Escherichia coli UPF0098 protein YbhB (ybhB)

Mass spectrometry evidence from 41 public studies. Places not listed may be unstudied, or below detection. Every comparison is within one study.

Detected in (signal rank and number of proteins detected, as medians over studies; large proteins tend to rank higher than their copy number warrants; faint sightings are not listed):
- cultured cells (Escherichia coli with Escherichia phage hildybeyeler) [no. 550 of 2400 (1 study)]
- cultured cells [no. 940 of 1900 (34 studies, middle half 670 to 1200)]
- biofilm [no. 1200 of 2100 (2 studies, 840 to 1600)]
- cultured cells (Escherichia coli with Escherichia virus T7) [no. 1800 of 2700 (1 study)]

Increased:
- Escherichia coli K-12 cells; editing-deficient IleRS vs wild-type IleRS, both with clpB deletion and norvaline added: 2x (n=4)
- Escherichia coli K-12 cells; norvaline added vs no addition, editing-deficient IleRS with clpB deletion: 2x (n=4)
- Escherichia coli K-12 cells; norvaline added vs no addition, editing-deficient IleRS: 1.8x (n=4)
- uropathogenic Escherichia coli CFT073 cells grown in MOPS glucose minimal medium; fur deletion vs wild type, anaerobic growth: 1.7x (n=3)
- Escherichia coli K-12 MG1655 cells grown in MOPS glucose minimal medium; fur deletion vs wild type, aerobic growth: 1.8x (n=3)
- Escherichia coli ATCC 25922 grown to early stationary phase in Mueller-Hinton broth; nitroxoline-resistant mutant M1 vs wild type: 4.5x (n=4)
- Escherichia coli ATCC 25922 grown to early stationary phase in Mueller-Hinton broth; nitroxoline-resistant mutant M10 vs wild type: 2.4x (n=4)
- Escherichia coli BW25113 cells grown anaerobically in LB with nitrate; 2,2'-dipyridyl (iron chelation) vs no chelator, in tusA deletion: 1.6x (n=3)
- Escherichia coli ATCC 25922 cells grown in LB to early stationary phase; corramycin (0.125x MIC) vs DMSO: 2.3x (n=4)
- Escherichia coli BW25113 cells grown in Mueller Hinton broth, stationary phase; tolC ybjP double deletion vs wild type, stationary phase: 1.6x (n=3)

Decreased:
- uropathogenic Escherichia coli CFT073 cells grown in MOPS glucose minimal medium; aerobic vs anaerobic growth, wild type: 1.6x (n=3)
- Escherichia coli K-12 MG1655 cells grown in MOPS glucose minimal medium; aerobic vs anaerobic growth, wild type: 1.6x (n=3)
- Escherichia coli K-12 cells growing in LB; 90 min outgrowth vs stationary phase (0 min): 2.2x (n=2)
- Escherichia coli K-12 MG1655 cells grown in Gutnick minimal medium and nitrogen-starved for 24 h; hfq deletion vs wild type: 1.5x (n=3)
- Escherichia coli cells grown in M9 minimal medium; glucose plus casamino acids vs glucose only, strain LY177: 1.8x (n=3)